## Clostridioides difficile ffh (Signal recognition particle protein)

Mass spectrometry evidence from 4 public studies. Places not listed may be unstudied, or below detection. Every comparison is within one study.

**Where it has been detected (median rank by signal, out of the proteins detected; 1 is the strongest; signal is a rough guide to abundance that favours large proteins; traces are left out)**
cultured cells | no. 630 of 1600 (3 studies, 590 to 770)
cultured cells (Clostridioides difficile with Agathobacter rectalis) | no. 710 of 1700 (1 study)
spores | no. 770 of 1100 (1 study)